Pgrmc1 (Membrane-associated progesterone receptor component 1) in Mus musculus [O55022] (entries 1 to 254 of 508)

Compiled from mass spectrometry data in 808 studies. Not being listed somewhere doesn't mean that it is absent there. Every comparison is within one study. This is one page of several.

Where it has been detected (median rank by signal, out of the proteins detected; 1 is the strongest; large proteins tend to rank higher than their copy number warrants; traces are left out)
cerebral microvessels | rank 58 of 2300 (1 study)
orthotopic ovarian tumor | rank 68 of 930 (1 study)
hepatocytes | rank 140 of 3600 (6 studies, 10 to 1200)
hippocampal neurons | rank 230 of 7300 (2 studies, 220 to 240)
liver-recruited macrophages | rank 190 of 4600 (1 study)
primary hepatocytes | rank 210 of 4900 (2 studies, 57 to 360)
sperm | rank 200 of 4200 (3 studies, 130 to 290)
circle of Willis | rank 210 of 4000 (1 study)
liver | rank 220 of 4400 (98 studies, middle half 140 to 440)
GT1-7 cells | rank 220 of 3700 (1 study)
pancreatic epithelial cells | rank 270 of 5400 (1 study)
hepatoma cells | rank 360 of 8600 (1 study)
gonadal white adipocytes | rank 360 of 7600 (1 study)
brain endothelial cells | rank 240 of 3100 (7 studies, 180 to 1100)
hypothalamus | rank 280 of 3900 (9 studies, middle half 220 to 330)
renal proximal tubule cells | rank 200 of 2000 (1 study)
Y1 cells | rank 260 of 3400 (1 study)
pancreatic cancer cells | rank 380 of 7100 (1 study)
cortical neurons | rank 330 of 5100 (8 studies, middle half 180 to 550)
prostate | rank 260 of 3100 (2 studies, 150 to 380)
pancreatic cancer organoids | rank 340 of 5100 (1 study)
suprachiasmatic nucleus | rank 200 of 1500 (1 study)
cortical cultures | rank 270 of 2700 (2 studies, 130 to 400)
testis | rank 390 of 5500 (8 studies, middle half 340 to 750)
dentate gyrus | rank 320 of 3800 (2 studies, 290 to 360)
mesangial cells | rank 310 of 3500 (1 study)
cardiac outflow tract | rank 420 of 6200 (1 study)
intestinal crypts | rank 330 of 3800 (2 studies, 65 to 600)
Hepa 1-6 cells | rank 420 of 6100 (2 studies, 260 to 590)
intestinal epithelial cells | rank 470 of 7300 (1 study)
superior mesenteric artery | rank 270 of 2400 (1 study)
cortical cultures (Mus musculus with Human alphaherpesvirus 1) | rank 350 of 4100 (1 study)
dentate gyrus granule cell layer | rank 350 of 3700 (1 study)
astrocytes | rank 470 of 6800 (2 studies, 390 to 560)
small intestine epithelium | rank 380 of 4200 (2 studies, 360 to 390)
pancreatic islets | rank 440 of 5700 (6 studies, 180 to 730)
femur | rank 460 of 6200 (1 study)
Paneth cells (Mus musculus with Salmonella enterica) | rank 400 of 4600 (1 study)
intestine | rank 470 of 6000 (4 studies, 230 to 900)
embryonic cerebral cortex | rank 490 of 6200 (2 studies, 180 to 800)
trachea | rank 220 of 1300 (1 study)
stomach | rank 550 of 7700 (3 studies, 370 to 940)
kidney glomerulus | rank 590 of 8800 (1 study)
calvarial osteoblasts | rank 440 of 4800 (1 study)
Paneth cells | rank 430 of 4600 (1 study)
intestinal villus | rank 210 of 1000 (1 study)
hippocampal CA pyramidal cell layer | rank 400 of 3800 (1 study)
peritoneal mast cells | rank 450 of 4700 (1 study)
J774A.1 cells | rank 510 of 5900 (1 study)
subcutaneous white adipose tissue | rank 520 of 6100 (3 studies, 440 to 610)
granulosa cells | rank 400 of 3200 (1 study)
small cell lung cancer cells | rank 530 of 5700 (1 study)
cecal submucosal edema | rank 320 of 2100 (1 study)
kidney tubules | rank 560 of 6100 (2 studies, 540 to 590)
forearm bone | rank 580 of 6400 (1 study)
gonadal adipose tissue | rank 590 of 6400 (1 study)
pelvis | rank 590 of 6100 (1 study)
lung | rank 540 of 5000 (21 studies, middle half 380 to 920)
mast cells | rank 620 of 6600 (1 study)
reprogrammed hepatocytes | rank 470 of 3800 (1 study)
striatum | rank 530 of 4700 (11 studies, middle half 470 to 740)
cultured hippocampal neurons | rank 510 of 4400 (1 study)
pulmonary artery smooth muscle cells | rank 380 of 2200 (1 study)
adipose tissue | rank 650 of 6500 (1 study)
olfactory bulb | rank 490 of 3600 (3 studies, 420 to 700)
spinal cord stem cell cultures | rank 580 of 4900 (1 study)
forebrain excitatory neurons | rank 570 of 4700 (1 study)
dorsal root ganglion | rank 740 of 7900 (3 studies, 520 to 3000)
thalamus | rank 600 of 5200 (2 studies, 540 to 670)
brain | rank 560 of 4400 (44 studies, middle half 430 to 850)
small intestine | rank 660 of 6000 (2 studies, 600 to 720)
gastric epithelial cells | rank 560 of 4400 (1 study)
cortico-hippocampal neurons | rank 530 of 3800 (1 study)
CLU177 cells | rank 560 of 4100 (1 study)
hippocampus | rank 560 of 4100 (48 studies, middle half 420 to 710)
medial forebrain bundle | rank 340 of 1500 (1 study)
frontal cortex | rank 580 of 4200 (3 studies, 490 to 830)
pancreas | rank 750 of 7000 (3 studies, 520 to 1100)
lung fibroblasts | rank 780 of 7100 (1 study)
cerebral cortex | rank 630 of 4500 (15 studies, middle half 350 to 1000)
AML12 cells | rank 600 of 4100 (3 studies, 340 to 670)
calvaria | rank 640 of 4600 (1 study)
podocytes | rank 700 of 5500 (2 studies, 430 to 970)
primary neurons | rank 670 of 5000 (2 studies, 310 to 1000)
cortex | rank 620 of 4200 (3 studies, 390 to 860)
ventral mesencephalon | rank 370 of 1500 (1 study)
Neuro-2a cells | rank 700 of 5200 (4 studies, 380 to 3100)
thymus | rank 860 of 7800 (3 studies, 790 to 1000)
skeletal muscle endothelial cells | rank 280 of 810 (1 study)
microglia | rank 750 of 6000 (9 studies, middle half 610 to 870)
brainstem | rank 690 of 5000 (2 studies, 660 to 710)
cerebellum | rank 590 of 3600 (11 studies, middle half 410 to 680)
glomeruli | rank 1000 of 9700 (1 study)
ovary | rank 840 of 6900 (2 studies, 760 to 930)
embryonic fibroblasts | rank 710 of 4800 (26 studies, middle half 370 to 1100)
bone marrow inflammatory monocytes | rank 840 of 6700 (1 study)
glomerulus | rank 670 of 4200 (5 studies, 320 to 970)
pluripotent stem cells | rank 870 of 7000 (1 study)
glomerular endothelial cells | rank 670 of 4000 (1 study)
hematopoietic progenitor cells | rank 860 of 6600 (1 study)
corpus callosum | rank 760 of 5100 (2 studies, 290 to 1200)
macrophages | rank 790 of 5500 (2 studies, 500 to 1100)
alveolar type 2 cells | rank 650 of 3700 (1 study)
heart endothelial cells | rank 310 of 820 (1 study)
forebrain | rank 740 of 4700 (2 studies, 590 to 880)
intestinal smooth muscle | rank 340 of 960 (1 study)
aorta | rank 580 of 2800 (6 studies, 380 to 1400)
nucleus accumbens | rank 460 of 1700 (4 studies, 430 to 670)
MEF cells | rank 800 of 5100 (1 study)
retina | rank 620 of 3000 (16 studies, middle half 410 to 740)
head | rank 860 of 5800 (1 study)
paw skin | rank 950 of 6900 (2 studies, 900 to 1000)
lung endothelial cells | rank 340 of 900 (1 study)
aortic arch | rank 510 of 1900 (2 studies, 380 to 630)
neocortex | rank 830 of 5100 (1 study)
cortical thymic epithelial cells | rank 640 of 2900 (1 study)
sciatic nerve | rank 940 of 6400 (5 studies, 580 to 990)
aortic root | rank 580 of 2400 (1 study)
intestinal organoids | rank 800 of 4600 (3 studies, 400 to 1100)
spermatogonia | rank 1000 of 7300 (1 study)
BMA3.1A7 cells | rank 900 of 5500 (1 study)
caudate putamen | rank 460 of 1500 (1 study)
primary myoblasts | rank 870 of 5000 (2 studies, 820 to 920)
C2C12 myotubes | rank 760 of 3800 (3 studies, 720 to 940)
NIH-3T3 cells | rank 840 of 4600 (8 studies, middle half 640 to 1300)
spinal cord neural stem cells | rank 910 of 5400 (1 study)
muscle stem cells | rank 950 of 5900 (2 studies, 280 to 1600)
embryo head | rank 1100 of 7400 (1 study)
jejunum | rank 840 of 4500 (4 studies, 750 to 1100)
epididymal white adipose tissue | rank 870 of 4800 (5 studies, 280 to 1100)
kidney | rank 900 of 5100 (25 studies, middle half 660 to 1200)
colon epithelial cells | rank 870 of 4700 (5 studies, 700 to 5400)
bEnd.3 cells | rank 950 of 5300 (2 studies, 590 to 1300)
pericytes | rank 940 of 5000 (1 study)
lymph node fibroblastic reticular cells | rank 690 of 2800 (1 study)
round spermatids | rank 1000 of 6100 (2 studies, 380 to 1700)
motor cortex | rank 610 of 2100 (1 study)
fibroblasts | rank 1100 of 6400 (2 studies, 1000 to 1200)
spleen | rank 1100 of 7000 (10 studies, middle half 1000 to 1800)
EpH4 cells | rank 580 of 1800 (1 study)
LM3 cells | rank 1000 of 5800 (1 study)
submandibular gland | rank 860 of 3900 (1 study)
brown adipose tissue | rank 910 of 4300 (11 studies, middle half 730 to 1600)
Pfa1 embryonic fibroblasts | rank 600 of 1900 (1 study)
lung tumor | rank 980 of 5000 (2 studies, 730 to 1200)
colon | rank 870 of 3900 (9 studies, middle half 770 to 1600)
midbrain | rank 1000 of 5100 (1 study)
lung adenocarcinoma cells | rank 1100 of 5500 (1 study)
osteoclasts | rank 850 of 3400 (1 study)
inhibitory forebrain neurons | rank 910 of 3800 (1 study)
dorsal root ganglion macrophages | rank 640 of 1900 (1 study)
cecum | rank 970 of 4200 (1 study)
spermatocytes | rank 1200 of 7000 (1 study)
kidney cortex | rank 620 of 1700 (1 study)
ileum | rank 610 of 1600 (3 studies, 480 to 1300)
natural killer cells | rank 1000 of 4600 (2 studies, 570 to 1500)
somites | rank 1400 of 7500 (1 study)
neural stem cells | rank 940 of 3600 (4 studies, 670 to 1100)
anterior presomitic mesoderm | rank 1400 of 7500 (1 study)
rod photoreceptors | rank 520 of 1100 (1 study)
colon absorptive progenitor cells | rank 650 of 1600 (1 study)
Hoxb8 progenitor cells | rank 1100 of 4800 (1 study)
Pfa1 cells | rank 1000 of 4100 (1 study)
type II pneumocytes | rank 650 of 1600 (1 study)
activated splenocytes | rank 1200 of 5000 (1 study)
fetal liver HSPCs | rank 1000 of 3800 (1 study)
TtT/GF cells | rank 720 of 2000 (1 study)
prefrontal cortex | rank 1200 of 5600 (4 studies, 960 to 1800)
tail tendon | rank 780 of 2300 (1 study)
neuroblastoma tumor | rank 1500 of 8200 (2 studies, 1400 to 1600)
skin | rank 840 of 2600 (4 studies, 610 to 1200)
peritoneal macrophages | rank 1300 of 6800 (1 study)
mixed forebrain culture | rank 940 of 3300 (1 study)
γδT17 cells | rank 1300 of 6100 (1 study)
Hoxb8-derived macrophages | rank 1200 of 5100 (2 studies, 1100 to 1200)
sublingual gland | rank 1000 of 3900 (1 study)
activated T cells | rank 790 of 2300 (1 study)
posterior presomitic mesoderm | rank 1400 of 7400 (1 study)
leukemia stem cells | rank 1300 of 6100 (2 studies, 1200 to 1400)
ear dermis | rank 750 of 2000 (1 study)
BV-2 cells | rank 1200 of 5300 (2 studies, 920 to 1500)
Purkinje cells | rank 870 of 2600 (1 study)
tenocytes | rank 1300 of 6200 (1 study)
colon crypt stem cells | rank 690 of 1600 (1 study)
cultured microglia | rank 1500 of 7000 (1 study)
LSK hematopoietic stem and progenitor cells | rank 680 of 1500 (1 study)
bone marrow-derived macrophages | rank 1100 of 4300 (12 studies, middle half 820 to 1600)
colon enterocytes | rank 680 of 1500 (1 study)
RAW264.7 cells | rank 1200 of 4900 (5 studies, 690 to 2700)
forepaw | rank 1000 of 3500 (1 study)
visceral adipose tissue | rank 1400 of 6300 (2 studies, 410 to 2400)
spinal cord | rank 1000 of 3400 (4 studies, 760 to 1800)
tendon | rank 970 of 3000 (2 studies, 560 to 1400)
skin fibroblasts | rank 1300 of 5400 (1 study)
intestinal crypt (Paneth cell-enriched) | rank 560 of 1000 (1 study)
alveolar macrophages | rank 1100 of 4000 (1 study)
back skin | rank 1100 of 3600 (1 study)
retinal progenitor cells | rank 1200 of 4700 (1 study)
colon secretory progenitor cells | rank 610 of 1100 (1 study)
splenic red pulp macrophages | rank 1500 of 6400 (1 study)
neural progenitor cells | rank 1300 of 4600 (2 studies, 1000 to 1500)
C2C12 cells | rank 1400 of 6100 (2 studies, 790 to 2100)
nucleus pulposus | rank 1200 of 4300 (1 study)
preCFU-E bone marrow progenitors | rank 1200 of 4400 (1 study)
neural retina | rank 1500 of 6200 (2 studies, 1400 to 1500)
NCU10K cells | rank 1100 of 3600 (1 study)
hematopoietic stem cells | rank 740 of 1500 (3 studies, 600 to 800)
colon tuft cells | rank 550 of 830 (1 study)
proximal colon | rank 1500 of 5900 (1 study)
CD8+ T cells | rank 1600 of 6600 (13 studies, middle half 1200 to 2100)
back skin dermis | rank 860 of 1900 (1 study)
MII oocytes | rank 1400 of 5200 (3 studies, 1400 to 3400)
preosteoclasts | rank 1500 of 5600 (1 study)
oocytes | rank 1200 of 3600 (5 studies, 360 to 1600)
cancer-associated fibroblasts | rank 1500 of 5500 (1 study)
MIN6 cells | rank 1900 of 8300 (1 study)
4-cell embryo | rank 1200 of 3600 (2 studies, 1200 to 1300)
bone marrow | rank 1400 of 4400 (4 studies, 800 to 2600)
large intestine | rank 1800 of 7300 (1 study)
ileum (Mus musculus with Schistosoma mansoni) | rank 680 of 1100 (1 study)
embryonic stem cells | rank 1500 of 4900 (24 studies, middle half 1100 to 2200)
oocytes and preimplantation embryos | rank 1100 of 2600 (1 study)
Ba/F3 cells | rank 1500 of 4900 (3 studies, 1400 to 2100)
embryo | rank 1500 of 5400 (2 studies, 1400 to 1700)
CGR8 cells | rank 1600 of 6000 (1 study)
morula | rank 1400 of 4300 (2 studies, 920 to 1900)
muscle-tendon junction | rank 1200 of 3400 (1 study)
CT26 cells | rank 980 of 2100 (1 study)
E0771 cells | rank 1700 of 6000 (1 study)
CD4+ T cells | rank 1700 of 6600 (8 studies, middle half 1500 to 2100)
blood progenitor cells | rank 2000 of 8300 (1 study)
cortical astrocytes | rank 1400 of 3900 (2 studies, 780 to 1900)
thoracic aorta | rank 2000 of 7900 (1 study)
blastocyst | rank 1500 of 4400 (3 studies, 520 to 1500)
cone photoreceptors | rank 740 of 1100 (1 study)
T cells | rank 1800 of 6800 (2 studies, 1300 to 2400)
cytotoxic T cells | rank 1800 of 6600 (5 studies, 1500 to 2100)
cerebrospinal fluid | rank 1000 of 1900 (3 studies, 660 to 1200)
skeletal muscle | rank 1500 of 4200 (6 studies, 780 to 2100)
bone marrow-derived macrophages (Mus musculus with Mycobacterium avium) | rank 1100 of 2100 (1 study)
gastruloids | rank 1600 of 5000 (1 study)
distal colon | rank 1800 of 6000 (1 study)
bone marrow-derived dendritic cells (Mus musculus with Murine coronavirus) | rank 1200 of 2600 (1 study)
LLC cells | rank 1700 of 5500 (1 study)
preMegE bone marrow progenitors | rank 1500 of 4200 (1 study)
medial prefrontal cortex | rank 1200 of 2400 (1 study)
hippocampal slice culture | rank 990 of 1700 (1 study)
RIL-175 cells | rank 1000 of 1900 (1 study)
blood basophils | rank 1500 of 3700 (1 study)
full-grown oocytes | rank 1100 of 2200 (1 study)
colon epithelium (Mus musculus with Citrobacter rodentium) | rank 1900 of 6300 (1 study)
lung tumor-derived cells | rank 1100 of 2000 (1 study)
monocytic MDSCs | rank 1100 of 1900 (1 study)
B cells | rank 1900 of 6000 (3 studies, 1100 to 2500)